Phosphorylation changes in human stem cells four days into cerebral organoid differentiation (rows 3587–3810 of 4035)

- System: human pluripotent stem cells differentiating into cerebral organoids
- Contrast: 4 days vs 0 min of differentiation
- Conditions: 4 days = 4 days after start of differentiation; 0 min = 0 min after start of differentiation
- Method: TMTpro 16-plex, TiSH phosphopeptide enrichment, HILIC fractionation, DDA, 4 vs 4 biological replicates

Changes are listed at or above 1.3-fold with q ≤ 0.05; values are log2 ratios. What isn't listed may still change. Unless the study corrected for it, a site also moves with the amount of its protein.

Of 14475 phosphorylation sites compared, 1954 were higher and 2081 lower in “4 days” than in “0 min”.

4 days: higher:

| gene name | residue | accession | protein name | log2 fold change | replicates agreeing |
| --- | --- | --- | --- | --- | --- |
| EEF1AKMT2 | S21 | Q5JPI9 | EEF1A lysine methyltransferase 2 | +0.4 | 3/3 |
| SPINDOC | S248 | Q9BUA3 | Spindlin interactor and repressor of chromatin-binding protein | +0.4 | 4/4 |
| ADNP | S921 | Q9H2P0 | Activity-dependent neuroprotector homeobox protein | +0.4 | 4/4 |
| MAP1B | T1282 | P46821 | Microtubule-associated protein 1B | +0.4 | 3/3 |
| GTF2F1 | T445 | P35269 | General transcription factor IIF subunit 1 | +0.4 | 3/3 |
| PRP4K | S93 | Q13523 | Serine/threonine-protein kinase PRP4 homolog | +0.4 | 4/4 |
| NAA10 | S205 | P41227 | N-alpha-acetyltransferase 10 | +0.4 | 4/4 |
| AGAP3 | S538 | Q96P47 | Arf-GAP with GTPase, ANK repeat and PH domain-containing protein 3 | +0.4 | 4/4 |
| PML | S504 | P29590 | Protein PML | +0.4 | 4/4 |
| CRACD | S1017 | Q6ZU35 | Capping protein-inhibiting regulator of actin dynamics | +0.4 | 4/4 |
| KMT2A | S3527 | Q03164 | Histone-lysine N-methyltransferase 2A | +0.4 | 4/4 |
| NECTIN1 | Y418 | Q15223 | Nectin-1 | +0.4 | 3/3 |
| SKI | S480 | P12755 | Ski oncogene | +0.4 | 3/3 |
| TNIP1 | S266 | Q15025 | TNFAIP3-interacting protein 1 | +0.4 | 3/3 |
| NELFA | T365 | Q9H3P2 | Negative elongation factor A | +0.4 | 4/4 |
| AP1M1 | T154 | Q9BXS5 | AP-1 complex subunit mu-1 | +0.4 | 4/4 |
| ARHGEF11 | S1480 | O15085 | Rho guanine nucleotide exchange factor 11 | +0.4 | 4/4 |
| BAZ2B | S1680 | Q9UIF8 | Bromodomain adjacent to zinc finger domain protein 2B | +0.4 | 4/4 |
| GAPVD1 | S892 | Q14C86 | GTPase-activating protein and VPS9 domain-containing protein 1 | +0.4 | 4/4 |
| KDM3B | S1253 | Q7LBC6 | Lysine-specific demethylase 3B | +0.4 | 4/4 |
| GSTCD | S77 | Q8NEC7 | Glutathione S-transferase C-terminal domain-containing protein | +0.4 | 3/3 |
| CTNND2 | S461 | Q9UQB3 | Catenin delta-2 | +0.4 | 4/4 |
| HNRNPC | S239 | P07910 | Heterogeneous nuclear ribonucleoproteins C1/C2 | +0.4 | 4/4 |
| TRIP12 | S45 | A0A6Q8PHK0 | E3 ubiquitin-protein ligase TRIP12 | +0.4 | 3/3 |
| USP34 | S3406 | Q70CQ2 | Ubiquitin carboxyl-terminal hydrolase 34 | +0.4 | 4/4 |
| ABI1 | S231 | Q8IZP0 | Abl interactor 1 | +0.4 | 4/4 |
| LMNB2 | S405 | Q03252 | Lamin-B2 | +0.4 | 4/4 |
| RAPGEF6 | S1094 | Q8TEU7 | Rap guanine nucleotide exchange factor 6 | +0.4 | 4/4 |
| ZNF318 | S2091 | Q5VUA4 | Zinc finger protein 318 | +0.4 | 4/4 |
| ZNF318 | S173 | Q5VUA4 | Zinc finger protein 318 | +0.4 | 4/4 |
| RBM12B | S575 | Q8IXT5 | RNA-binding protein 12B | +0.4 | 4/4 |
| YEATS2 | S575 | Q9ULM3 | YEATS domain-containing protein 2 | +0.4 | 4/4 |
| MARK3 | S458 | P27448 | MAP/microtubule affinity-regulating kinase 3 | +0.4 | 4/4 |
| MARK3 | S639 | P27448 | MAP/microtubule affinity-regulating kinase 3 | +0.4 | 4/4 |
| POGZ | S425 | Q7Z3K3 | Pogo transposable element with ZNF domain | +0.4 | 4/4 |
| BEND5 | S361 | Q7L4P6 | BEN domain-containing protein 5 | +0.4 | 4/4 |
| CHD1 | S1677 | O14646 | Chromodomain-helicase-DNA-binding protein 1 | +0.4 | 4/4 |
| KLC2 | S610 | Q9H0B6 | Kinesin light chain 2 | +0.4 | 4/4 |
| C2CD5 | S323 | Q86YS7 | C2 domain-containing protein 5 | +0.4 | 4/4 |
| STMN1 | T146 | P16949 | Stathmin | +0.4 | 4/4 |
| MFAP1 | S94 | P55081 | Microfibrillar-associated protein 1 | +0.4 | 3/3 |
| PABIR1 | S37 | Q96E09 | PPP2R1A-PPP2R2A-interacting phosphatase regulator 1 | +0.4 | 4/4 |
| GPCPD1 | S175 | Q9NPB8 | Glycerophosphocholine phosphodiesterase GPCPD1 | +0.4 | 4/4 |
| MAP7D1 | S742 | Q3KQU3 | MAP7 domain-containing protein 1 | +0.4 | 4/4 |
| SLC4A7 | S556 | Q9Y6M7 | Sodium bicarbonate cotransporter 3 | +0.4 | 4/4 |
| KDM3B | S314 | Q7LBC6 | Lysine-specific demethylase 3B | +0.4 | 4/4 |
| LDB1 | S302 | Q86U70 | LIM domain-binding protein 1 | +0.4 | 4/4 |
| MAP1B | S1797 | P46821 | Microtubule-associated protein 1B | +0.4 | 4/4 |
| PTPN13 | S926 | Q12923 | Tyrosine-protein phosphatase non-receptor type 13 | +0.4 | 4/4 |
| H1-3 | T147 | P16402 | Histone H1.3 | +0.4 | 4/4 |
| LRFN4 | S626 | Q6PJG9 | Leucine-rich repeat and fibronectin type-III domain-containing protein 4 | +0.4 | 4/4 |
| TP53BP1 | S1094 | Q12888 | TP53-binding protein 1 | +0.4 | 4/4 |
| INTS1 | S104 | Q8N201 | Integrator complex subunit 1 | +0.4 | 3/3 |
| VGLL4 | S149 | Q14135 | Transcription cofactor vestigial-like protein 4 | +0.4 | 4/4 |
| HNRNPA2B1 | S85 | P22626 | Heterogeneous nuclear ribonucleoproteins A2/B1 | +0.4 | 4/4 |
| AHDC1 | S896 | Q5TGY3 | Transcription factor Gibbin | +0.4 | 4/4 |
| HDAC7 | S181 | Q8WUI4 | Histone deacetylase | +0.4 | 3/3 |
| WDFY3 | S2278 | Q8IZQ1 | WD repeat and FYVE domain-containing protein 3 | +0.4 | 4/4 |
| CASKIN1 | T1123 | Q8WXD9 | Caskin-1 | +0.4 | 4/4 |
| PLCD1 | S460 | P51178 | 1-phosphatidylinositol 4,5-bisphosphate phosphodiesterase delta-1 | +0.4 | 3/3 |
| FAF1 | S320 | Q9UNN5 | FAS-associated factor 1 | +0.4 | 4/4 |
| RREB1 | S36 | Q92766 | Ras-responsive element-binding protein 1 | +0.4 | 4/4 |
| SRSF12 | S234 | Q8WXF0 | Serine/arginine-rich splicing factor 12 | +0.4 | 4/4 |
| RAD54L2 | T1260 | Q9Y4B4 | Helicase ARIP4 | +0.4 | 4/4 |
| RSRC2 | S17 | Q7L4I2 | Arginine/serine-rich coiled-coil protein 2 | +0.4 | 3/3 |
| PHF3 | S1184 | Q92576 | PHD finger protein 3 | +0.4 | 4/4 |
| USP6NL | S396 | Q92738 | USP6 N-terminal-like protein | +0.4 | 4/4 |
| MAP1A | S2022 | P78559 | Microtubule-associated protein 1A | +0.4 | 4/4 |
| ICA1L | S293 | Q8NDH6 | Islet cell autoantigen 1-like protein | +0.4 | 4/4 |
| TRA2B | T201 | P62995 | Transformer-2 protein homolog beta | +0.4 | 4/4 |
| STT3B | S498 | Q8TCJ2 | Dolichyl-diphosphooligosaccharide--protein glycosyltransferase subunit STT3B | +0.4 | 4/4 |
| WRNIP1 | S153 | Q96S55 | ATPase WRNIP1 | +0.4 | 4/4 |
| CEP350 | S1265 | Q5VT06 | Centrosome-associated protein 350 | +0.4 | 3/3 |
| ZNF358 | T489 | Q9NW07 | Zinc finger protein 358 | +0.4 | 3/3 |
| MTA1 | S522 | Q13330 | Metastasis-associated protein MTA1 | +0.4 | 4/4 |
| OBI1 | S570 | Q5W0B1 | ORC ubiquitin ligase 1 | +0.4 | 4/4 |
| CSNK1E | S389 | P49674 | Casein kinase I isoform epsilon | +0.4 | 3/3 |
| SAFB | S234 | Q15424 | Scaffold attachment factor B1 | +0.4 | 4/4 |
| NKTR | T1155 | P30414 | NK-tumor recognition protein | +0.4 | 3/3 |
| INF2 | S372 | Q27J81 | Inverted formin-2 | +0.4 | 4/4 |
| ROBO1 | S1055 | Q9Y6N7 | Roundabout homolog 1 | +0.4 | 4/4 |
| ABCC4 | T646 | O15439 | ATP-binding cassette sub-family C member 4 | +0.4 | 4/4 |
| TAF12 | S51 | Q16514 | Transcription initiation factor TFIID subunit 12 | +0.4 | 4/4 |
| BNIP2 | T237 | J3KN59 | BCL2/adenovirus E1B 19 kDa protein-interacting protein 2 | +0.4 | 4/4 |
| CASK | S313 | O14936 | Peripheral plasma membrane protein CASK | +0.4 | 3/3 |
| KHSRP | T100 | Q92945 | Far upstream element-binding protein 2 | +0.4 | 4/4 |
| NUCKS1 | S58 | Q9H1E3 | Nuclear ubiquitous casein and cyclin-dependent kinase substrate 1 | +0.4 | 4/4 |
| MIIP | S303 | Q5JXC2 | Migration and invasion-inhibitory protein | +0.4 | 4/4 |
| RB1 | S249 | P06400 | Retinoblastoma-associated protein | +0.4 | 4/4 |
| FAM171A2 | S446 | A8MVW0 | Protein FAM171A2 | +0.4 | 4/4 |
| MYL12A | S19 | P19105 | Myosin regulatory light chain 12A | +0.4 | 4/4 |
| IGF2BP1 | S181 | Q9NZI8 | Insulin-like growth factor 2 mRNA-binding protein 1 | +0.4 | 4/4 |
| MAP3K1 | S292 | Q13233 | Mitogen-activated protein kinase kinase kinase 1 | +0.4 | 4/4 |
| AJUBA | S230 | Q96IF1 | LIM domain-containing protein ajuba | +0.4 | 3/3 |
| CAMSAP1 | S864 | Q5T5Y3 | Calmodulin-regulated spectrin-associated protein 1 | +0.4 | 4/4 |
| RANBP2 | T1399 | P49792 | E3 SUMO-protein ligase RanBP2 | +0.4 | 4/4 |
| TFDP2 | S24 | Q14188 | Transcription factor Dp-2 | +0.4 | 4/4 |
| RBM26 | S518 | Q5T8P6 | RNA-binding protein 26 | +0.4 | 4/4 |
| H1-5 | T4 | P16401 | Histone H1.5 | +0.4 | 4/4 |
| PAK2 | T169 | Q13177 | Serine/threonine-protein kinase PAK 2 | +0.4 | 4/4 |
| NAB2 | S6 | Q15742 | NGFI-A-binding protein 2 | +0.4 | 4/4 |
| GBF1 | S1299 | Q92538 | Golgi-specific brefeldin A-resistance guanine nucleotide exchange factor 1 | +0.4 | 4/4 |
| ALAD | S214 | P13716 | Delta-aminolevulinic acid dehydratase | +0.4 | 4/4 |
| LMNB1 | T575 | P20700 | Lamin-B1 | +0.4 | 4/4 |
| RBM15B | S562 | Q8NDT2 | Putative RNA-binding protein 15B | +0.4 | 4/4 |
| GATAD2B | S334 | Q8WXI9 | Transcriptional repressor p66-beta | +0.4 | 4/4 |
| CELSR1 | S2871 | Q9NYQ6 | Cadherin EGF LAG seven-pass G-type receptor 1 | +0.4 | 4/4 |
| RBSN | S230 | Q9H1K0 | Rabenosyn-5 | +0.4 | 4/4 |
| BAIAP2 | S259 | Q9UQB8 | BAR/IMD domain-containing adapter protein 2 | +0.4 | 4/4 |
| DAB2IP | S978 | Q5VWQ8 | Disabled homolog 2-interacting protein | +0.4 | 4/4 |
| CEP170 | S466 | Q5SW79 | Centrosomal protein of 170 kDa | +0.4 | 4/4 |
| ARID4B | S675 | Q4LE39 | AT-rich interactive domain-containing protein 4B | +0.4 | 4/4 |

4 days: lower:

| gene | site | accession | protein | log2 fold change | replicates agreeing |
| --- | --- | --- | --- | --- | --- |
| ADD2 | S617 | P35612 | Beta-adducin | -0.5 | 4/4 |
| MIS18BP1 | T702 | Q6P0N0 | Mis18-binding protein 1 | -0.5 | 4/4 |
| BAG6 | T1080 | P46379 | Large proline-rich protein BAG6 | -0.5 | 4/4 |
| SRRM1 | S478 | Q8IYB3 | Serine/arginine repetitive matrix protein 1 | -0.5 | 4/4 |
| TOP2A | S1491 | P11388 | DNA topoisomerase 2-alpha | -0.5 | 4/4 |
| PPID | S2 | Q08752 | Peptidyl-prolyl cis-trans isomerase D | -0.5 | 4/4 |
| FMNL2 | S1016 | Q96PY5 | Formin-like protein 2 | -0.5 | 4/4 |
| EIF2AK3 | S856 | Q9NZJ5 | Eukaryotic translation initiation factor 2-alpha kinase 3 | -0.5 | 3/3 |
| PTTG1 | S165 | O95997 | Securin | -0.5 | 4/4 |
| PLEKHA5 | S809 | Q9HAU0 | Pleckstrin homology domain-containing family A member 5 | -0.5 | 4/4 |
| FLNA | S2284 | P21333 | Filamin-A | -0.5 | 3/3 |
| BIRC6 | S2222 | Q9NR09 | Dual E2 ubiquitin-conjugating enzyme/E3 ubiquitin-protein ligase BIRC6 | -0.5 | 3/3 |
| SRRM2 | S353 | Q9UQ35 | Serine/arginine repetitive matrix protein 2 | -0.5 | 4/4 |
| BLTP3B | S418 | A0JNW5 | Bridge-like lipid transfer protein family member 3B | -0.5 | 4/4 |
| DDX24 | S82 | Q9GZR7 | ATP-dependent RNA helicase DDX24 | -0.5 | 4/4 |
| CBY1 | S9 | Q9Y3M2 | Protein chibby homolog 1 | -0.5 | 3/3 |
| CAD | S1038 | P27708 | CAD protein | -0.5 | 4/4 |
| TPD52L2 | S12 | O43399 | Tumor protein D54 | -0.5 | 4/4 |
| EIF4H | S21 | Q15056 | Eukaryotic translation initiation factor 4H | -0.5 | 3/3 |
| SPATS2L | T498 | Q9NUQ6 | SPATS2-like protein | -0.5 | 4/4 |
| IRF2BPL | S215 | Q9H1B7 | Probable E3 ubiquitin-protein ligase IRF2BPL | -0.5 | 3/3 |
| PRAG1 | S729 | Q86YV5 | Inactive tyrosine-protein kinase PRAG1 | -0.5 | 4/4 |
| CAMSAP2 | S599 | Q08AD1 | Calmodulin-regulated spectrin-associated protein 2 | -0.5 | 4/4 |
| STX18 | S189 | Q9P2W9 | Syntaxin-18 | -0.5 | 4/4 |
| SRRM2 | T1892 | Q9UQ35 | Serine/arginine repetitive matrix protein 2 | -0.5 | 4/4 |
| KIF23 | S902 | Q02241 | Kinesin-like protein KIF23 | -0.5 | 4/4 |
| UBTF | S389 | P17480 | Nucleolar transcription factor 1 | -0.5 | 4/4 |
| REXO4 | S111 | Q9GZR2 | RNA exonuclease 4 | -0.5 | 4/4 |
| DPYSL2 | T514 | Q16555 | Dihydropyrimidinase-related protein 2 | -0.5 | 4/4 |
| GIGYF2 | S30 | Q6Y7W6 | GRB10-interacting GYF protein 2 | -0.5 | 3/3 |
| RBM27 | T888 | Q9P2N5 | RNA-binding protein 27 | -0.5 | 4/4 |
| PRR36 | S116 | Q9H6K5 | Proline-rich protein 36 | -0.5 | 4/4 |
| ANK2 | S1461 | Q01484 | Ankyrin-2 | -0.5 | 4/4 |
| GPN1 | S314 | Q9HCN4 | GPN-loop GTPase 1 | -0.5 | 4/4 |
| STUB1 | S19 | Q9UNE7 | E3 ubiquitin-protein ligase CHIP | -0.5 | 4/4 |
| RBM34 | S14 | P42696 | RNA-binding protein 34 | -0.5 | 4/4 |
| NCOR2 | S1971 | Q9Y618 | Nuclear receptor corepressor 2 | -0.5 | 4/4 |
| EMD | S87 | P50402 | Emerin | -0.5 | 3/3 |
| PLEKHA7 | S612 | Q6IQ23 | Pleckstrin homology domain-containing family A member 7 | -0.5 | 4/4 |
| SIPA1L1 | S1197 | O43166 | Signal-induced proliferation-associated 1-like protein 1 | -0.5 | 3/3 |
| LSR | S424 | Q86X29 | Lipolysis-stimulated lipoprotein receptor | -0.5 | 4/4 |
| SLC16A2 | S8 | P36021 | Monocarboxylate transporter 8 | -0.5 | 3/3 |
| RALGAPA1 | S861 | Q6GYQ0 | Ral GTPase-activating protein subunit alpha-1 | -0.5 | 4/4 |
| ZBTB7A | S337 | O95365 | Zinc finger and BTB domain-containing protein 7A | -0.5 | 4/4 |
| AFDN | S1328 | P55196 | Afadin | -0.5 | 4/4 |
| ATXN2L | S339 | Q8WWM7 | Ataxin-2-like protein | -0.5 | 4/4 |
| AKAP9 | S31 | Q99996 | A-kinase anchor protein 9 | -0.5 | 4/4 |
| MKI67 | T1747 | P46013 | Proliferation marker protein Ki-67 | -0.5 | 4/4 |
| TNS3 | S660 | Q68CZ2 | Tensin-3 | -0.5 | 3/3 |
| TRA2B | S266 | P62995 | Transformer-2 protein homolog beta | -0.5 | 4/4 |
| NUP153 | S529 | P49790 | Nuclear pore complex protein Nup153 | -0.5 | 4/4 |
| ABL1 | S882 | P00519 | Tyrosine-protein kinase ABL1 | -0.5 | 4/4 |
| ARHGEF1 | S14 | Q92888 | Rho guanine nucleotide exchange factor 1 | -0.5 | 4/4 |
| CCDC6 | S244 | Q16204 | Coiled-coil domain-containing protein 6 | -0.5 | 4/4 |
| MKI67 | T1503 | P46013 | Proliferation marker protein Ki-67 | -0.5 | 4/4 |
| TACC3 | T59 | Q9Y6A5 | Transforming acidic coiled-coil-containing protein 3 | -0.5 | 4/4 |
| GPBP1 | S49 | Q86WP2 | Vasculin | -0.5 | 4/4 |
| AAK1 | S623 | Q2M2I8 | AP2-associated protein kinase 1 | -0.5 | 4/4 |
| TOP2A | S4 | P11388 | DNA topoisomerase 2-alpha | -0.5 | 4/4 |
| EIF2AK4 | S230 | Q9P2K8 | eIF-2-alpha kinase GCN2 | -0.5 | 4/4 |
| TCOF1 | T914 | Q13428 | Treacle protein | -0.5 | 4/4 |
| PDS5B | T1121 | Q9NTI5 | Sister chromatid cohesion protein PDS5 homolog B | -0.5 | 4/4 |
| TMEM184B | S339 | Q9Y519 | Transmembrane protein 184B | -0.5 | 3/3 |
| OCIAD1 | S123 | Q9NX40 | OCIA domain-containing protein 1 | -0.5 | 4/4 |
| CDCA5 | T48 | Q96FF9 | Sororin | -0.5 | 4/4 |
| AAK1 | T620 | Q2M2I8 | AP2-associated protein kinase 1 | -0.5 | 4/4 |
| USP15 | S229 | Q9Y4E8 | Ubiquitin carboxyl-terminal hydrolase 15 | -0.5 | 4/4 |
| SRRM2 | S440 | Q9UQ35 | Serine/arginine repetitive matrix protein 2 | -0.5 | 4/4 |
| ATXN2 | S772 | Q99700 | Ataxin-2 | -0.5 | 4/4 |
| USP32 | S1394 | Q8NFA0 | Ubiquitin carboxyl-terminal hydrolase | -0.5 | 4/4 |
| PATZ1 | S378 | Q9HBE1 | POZ-, AT hook-, and zinc finger-containing protein 1 | -0.5 | 4/4 |
| UBTF | S638 | P17480 | Nucleolar transcription factor 1 | -0.4 | 3/3 |
| HSPE1 | S51 | P61604 | 10 kDa heat shock protein, mitochondrial | -0.4 | 3/3 |
| DDX10 | S7 | Q13206 | Probable ATP-dependent RNA helicase DDX10 | -0.4 | 4/4 |
| ALDH4A1 | S44 | P30038 | Delta-1-pyrroline-5-carboxylate dehydrogenase, mitochondrial | -0.4 | 3/3 |
| FAM133B | S246 | Q5BKY9 | Protein FAM133B | -0.4 | 4/4 |
| NEK1 | T344 | Q96PY6 | Serine/threonine-protein kinase Nek1 | -0.4 | 4/4 |
| MAP4K4 | T915 | O95819 | Mitogen-activated protein kinase kinase kinase kinase 4 | -0.4 | 4/4 |
| CTNND1 | T906 | O60716 | Catenin delta-1 | -0.4 | 4/4 |
| VEZF1 | S197 | Q14119 | Vascular endothelial zinc finger 1 | -0.4 | 4/4 |
| MKI67 | S1937 | P46013 | Proliferation marker protein Ki-67 | -0.4 | 4/4 |
| SH3BP4 | S131 | Q9P0V3 | SH3 domain-binding protein 4 | -0.4 | 4/4 |
| PRRC2C | T2682 | Q9Y520 | Protein PRRC2C | -0.4 | 4/4 |
| BPTF | S1231 | Q12830 | Nucleosome-remodeling factor subunit BPTF | -0.4 | 4/4 |
| ING5 | S118 | Q8WYH8 | Inhibitor of growth protein 5 | -0.4 | 4/4 |
| STAU1 | S278 | O95793 | Double-stranded RNA-binding protein Staufen homolog 1 | -0.4 | 4/4 |
| ADCY2 | S1085 | Q08462 | Adenylate cyclase type 2 | -0.4 | 3/3 |
| NIBAN2 | S692 | Q96TA1 | Protein Niban 2 | -0.4 | 4/4 |
| ZNF106 | S1370 | Q9H2Y7 | Zinc finger protein 106 | -0.4 | 4/4 |
| SKA3 | T384 | Q8IX90 | Spindle and kinetochore-associated protein 3 | -0.4 | 4/4 |
| TRIM24 | S811 | O15164 | Transcription intermediary factor 1-alpha | -0.4 | 4/4 |
| AHCTF1 | S1541 | Q8WYP5 | Protein ELYS | -0.4 | 3/3 |
| RRP1B | S245 | Q14684 | Ribosomal RNA processing protein 1 homolog B | -0.4 | 4/4 |
| TRIP12 | S1105 | A0A6Q8PHK0 | E3 ubiquitin-protein ligase TRIP12 | -0.4 | 4/4 |
| ATXN2 | T771 | Q99700 | Ataxin-2 | -0.4 | 3/3 |
| CEP170B | S830 | J3KQR7 | Centrosomal protein of 170 kDa protein B | -0.4 | 3/3 |
| LIG1 | T195 | P18858 | DNA ligase 1 | -0.4 | 3/3 |
| PHB2 | S92 | Q99623 | Prohibitin-2 | -0.4 | 3/3 |
| PEAK1 | S281 | Q9H792 | Inactive tyrosine-protein kinase PEAK1 | -0.4 | 4/4 |
| PPP1R12A | S299 | O14974 | Protein phosphatase 1 regulatory subunit 12A | -0.4 | 4/4 |
| MYO18A | S198 | A0A1B0GV45 | Myosin XVIIIA | -0.4 | 3/3 |
| CHAMP1 | S386 | Q96JM3 | Chromosome alignment-maintaining phosphoprotein 1 | -0.4 | 4/4 |
| CDC25A | S293 | P30304 | M-phase inducer phosphatase 1 | -0.4 | 4/4 |
| SEC61B | S17 | P60468 | Protein transport protein Sec61 subunit beta | -0.4 | 4/4 |
| WDR43 | S590 | Q15061 | WD repeat-containing protein 43 | -0.4 | 4/4 |
| PHLDB1 | S1017 | Q86UU1 | Pleckstrin homology-like domain family B member 1 | -0.4 | 4/4 |
| TCF7L1 | S325 | Q9HCS4 | Transcription factor 7-like 1 | -0.4 | 4/4 |
| BCLAF1 | T840 | Q9NYF8 | Bcl-2-associated transcription factor 1 | -0.4 | 4/4 |
| SCAMP3 | T78 | O14828 | Secretory carrier-associated membrane protein 3 | -0.4 | 4/4 |
| PRCC | S212 | Q92733 | Proline-rich protein PRCC | -0.4 | 4/4 |
| TJP1 | S1413 | Q07157 | Tight junction protein ZO-1 | -0.4 | 3/3 |
| DDX20 | S714 | Q9UHI6 | Probable ATP-dependent RNA helicase DDX20 | -0.4 | 4/4 |